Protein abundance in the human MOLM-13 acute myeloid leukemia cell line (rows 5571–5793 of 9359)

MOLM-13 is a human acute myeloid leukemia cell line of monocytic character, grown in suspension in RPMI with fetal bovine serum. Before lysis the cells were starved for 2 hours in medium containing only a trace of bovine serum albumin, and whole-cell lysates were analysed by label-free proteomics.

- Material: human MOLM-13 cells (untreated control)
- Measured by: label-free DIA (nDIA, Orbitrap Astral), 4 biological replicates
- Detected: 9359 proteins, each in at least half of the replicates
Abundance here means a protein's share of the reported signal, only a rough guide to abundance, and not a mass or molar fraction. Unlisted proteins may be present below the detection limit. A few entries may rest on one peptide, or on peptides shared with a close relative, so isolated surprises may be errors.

5571. TMC6	13 ppm
5572. SMARCAL1	13 ppm
5573. TP53	13 ppm
5574. TPRG1L	13 ppm
5575. NCOA4	13 ppm
5576. SLC35C2	13 ppm
5577. FAM83H	13 ppm
5578. RAMACL	13 ppm
5579. ZNF280C	13 ppm
5580. PCGF1	13 ppm
5581. USP16	13 ppm
5582. NAA80	13 ppm
5583. RUNX3	13 ppm
5584. ZNF609	13 ppm
5585. CSNK1G3	13 ppm
5586. POLR2M	13 ppm
5587. ADCK5	13 ppm
5588. GTF2A2	13 ppm
5589. INPP5K	13 ppm
5590. VPS37C	13 ppm
5591. GALT	13 ppm
5592. FASTKD3	13 ppm
5593. TMEM167B	13 ppm
5594. ARMH3	13 ppm
5595. PHYKPL	13 ppm
5596. SDR39U1	13 ppm
5597. HPS5	13 ppm
5598. BOLA1	13 ppm
5599. LRIF1	13 ppm
5600. VAV1	13 ppm
5601. SSBP3	13 ppm
5602. ALDH1A2	13 ppm
5603. TMEM223	13 ppm
5604. HOXC10	13 ppm
5605. RBIS	13 ppm
5606. DENND10	13 ppm
5607. CDC26	13 ppm
5608. MSL1	13 ppm
5609. WIPF2	13 ppm
5610. VPS8	13 ppm
5611. SUSD3	13 ppm
5612. DAPK3	13 ppm
5613. PAPOLG	13 ppm
5614. CENPU	13 ppm
5615. TACC2	13 ppm
5616. CNNM3	13 ppm
5617. SRR	13 ppm
5618. HAUS3	13 ppm
5619. AGAP3	13 ppm
5620. PNKD	13 ppm
5621. ARL6	13 ppm
5622. TYW5	13 ppm
5623. POLE2	13 ppm
5624. HAUS1	13 ppm
5625. C2orf69	13 ppm
5626. WEE1	13 ppm
5627. KDM5A	13 ppm
5628. DHX40	13 ppm
5629. ARSD	13 ppm
5630. SDE2	13 ppm
5631. GPCPD1	13 ppm
5632. KIF21A	13 ppm
5633. GGPS1	13 ppm
5634. SIPA1L1	13 ppm
5635. TTC21B	13 ppm
5636. EDRF1	13 ppm
5637. GXYLT1	13 ppm
5638. WDR35	13 ppm
5639. ZBTB7A	13 ppm
5640. LHFPL2	13 ppm
5641. DOK1	13 ppm
5642. PLPP6	13 ppm
5643. TYW1	13 ppm
5644. HCK	13 ppm
5645. ATP11A	13 ppm
5646. RAD1	13 ppm
5647. CAMSAP2	13 ppm
5648. CRTC1	13 ppm
5649. RNF126	13 ppm
5650. PDHA2	13 ppm
5651. TBC1D4	13 ppm
5652. LITAF	13 ppm
5653. TPK1	13 ppm
5654. EEF1AKMT2	13 ppm
5655. LMO7	13 ppm
5656. ANO7	13 ppm
5657. RTL8A	13 ppm
5658. SENP1	13 ppm
5659. GSE1	13 ppm
5660. UBASH3B	13 ppm
5661. LPP	13 ppm
5662. CDKN2AIPNL	13 ppm
5663. SYNJ2	13 ppm
5664. NUDT8	13 ppm
5665. PYROXD1	13 ppm
5666. MOCS3	13 ppm
5667. TAF5	13 ppm
5668. PTCD2	13 ppm
5669. RAB12	13 ppm
5670. NXF3	13 ppm
5671. ATE1	13 ppm
5672. LPXN	13 ppm
5673. SMAD4	13 ppm
5674. TK2	13 ppm
5675. RNF113B	13 ppm
5676. BRCA1	13 ppm
5677. GNA12	13 ppm
5678. POMK	13 ppm
5679. MIDEAS	13 ppm
5680. ERCC5	13 ppm
5681. RAB29	13 ppm
5682. CIR1	13 ppm
5683. MRPL32	13 ppm
5684. FBXO38	13 ppm
5685. HAUS8	13 ppm
5686. ZFYVE1	13 ppm
5687. SLC15A4	13 ppm
5688. RPS6KA5	13 ppm
5689. CLIP2	13 ppm
5690. STXBP1	13 ppm
5691. JAK1	13 ppm
5692. XAGE1A	13 ppm
5693. PTRH1	13 ppm
5694. PUS10	13 ppm
5695. ARHGAP11A	13 ppm
5696. VMA12	13 ppm
5697. ATRN	13 ppm
5698. CEP192	13 ppm
5699. TARBP2	13 ppm
5700. TDRD3	13 ppm
5701. TBPL1	13 ppm
5702. STX3	13 ppm
5703. USP36	13 ppm
5704. CLSPN	13 ppm
5705. CXXC5	13 ppm
5706. ATF7	13 ppm
5707. RAB37	13 ppm
5708. ENDOD1	13 ppm
5709. CTDNEP1	13 ppm
5710. LYRM4	13 ppm
5711. MIS18A	13 ppm
5712. TLE5	13 ppm
5713. MON1B	13 ppm
5714. CBLB	13 ppm
5715. CACTIN	13 ppm
5716. MRTFB	13 ppm
5717. DPY19L1	13 ppm
5718. XIAP	13 ppm
5719. SLC19A1	13 ppm
5720. ARHGAP12	13 ppm
5721. LIMS2	13 ppm
5722. MLST8	12 ppm
5723. SPECC1	12 ppm
5724. IFNGR1	12 ppm
5725. PIK3CB	12 ppm
5726. GTF2A1L	12 ppm
5727. MRPL51	12 ppm
5728. WWP2	12 ppm
5729. HMCES	12 ppm
5730. ZFYVE9	12 ppm
5731. RPAP2	12 ppm
5732. FBRSL1	12 ppm
5733. SS18	12 ppm
5734. OBI1	12 ppm
5735. ADAM15	12 ppm
5736. SIDT2	12 ppm
5737. SP110	12 ppm
5738. PACS2	12 ppm
5739. CRYBG3	12 ppm
5740. ZNF281	12 ppm
5741. RSBN1L	12 ppm
5742. UVRAG	12 ppm
5743. SCYL3	12 ppm
5744. EOGT	12 ppm
5745. POT1	12 ppm
5746. TMEM263	12 ppm
5747. MT-ATP8	12 ppm
5748. CCNC	12 ppm
5749. SLC25A29	12 ppm
5750. MTF2	12 ppm
5751. CENPW	12 ppm
5752. ZFP36L2	12 ppm
5753. PLD1	12 ppm
5754. RPUSD4	12 ppm
5755. SPECC1L	12 ppm
5756. INO80C	12 ppm
5757. ZBTB10	12 ppm
5758. NAGLU	12 ppm
5759. ADARB1	12 ppm
5760. ZNF800	12 ppm
5761. LUM	12 ppm
5762. TOM1L2	12 ppm
5763. TASOR2	12 ppm
5764. L3MBTL2	12 ppm
5765. ACSL6	12 ppm
5766. MTMR7	12 ppm
5767. KMT2A	12 ppm
5768. HDAC8	12 ppm
5769. SETMAR	12 ppm
5770. KAT5	12 ppm
5771. PGM2L1	12 ppm
5772. DICER1	12 ppm
5773. RAI1	12 ppm
5774. MBD4	12 ppm
5775. GEN1	12 ppm
5776. ZSWIM8	12 ppm
5777. KANK2	12 ppm
5778. METTL21A	12 ppm
5779. PLEKHF1	12 ppm
5780. UXS1	12 ppm
5781. C1orf52	12 ppm
5782. RMDN2	12 ppm
5783. TLR2	12 ppm
5784. BBLN	12 ppm
5785. DMXL2	12 ppm
5786. PI4KB	12 ppm
5787. ATRAID	12 ppm
5788. DDA1	12 ppm
5789. AFTPH	12 ppm
5790. RGS14	12 ppm
5791. SLC35E1	12 ppm
5792. NSUN6	12 ppm
5793. CCDC174	12 ppm